== 2-oxoglutarate dehydrogenase, mitochondrial (CHLRE_12g537200v5) in Chlamydomonas reinhardtii ==

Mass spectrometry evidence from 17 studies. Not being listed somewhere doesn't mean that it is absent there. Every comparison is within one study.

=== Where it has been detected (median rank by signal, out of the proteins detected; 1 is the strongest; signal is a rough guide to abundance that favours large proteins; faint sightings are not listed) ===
- cultured cells — rank 290 of 2400 (14 studies, middle half 130 to 470)

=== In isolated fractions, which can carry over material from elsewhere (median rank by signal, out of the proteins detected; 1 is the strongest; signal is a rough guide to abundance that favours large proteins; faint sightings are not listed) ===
- cultured cells, mitochondria — rank 7 of 600 (1 study)
- cultured cells, thylakoid membranes — rank 65 of 1300 (1 study)
- cultured cells, membranes — rank 98 of 1800 (1 study)
- cultured cells, thylakoids — rank 240 of 2200 (1 study)

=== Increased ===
- very low CO2 (24 h) vs high CO2, in wild type — Chlamydomonas reinhardtii CC-4349 cells grown photoautotrophically — 1.6× (n=6)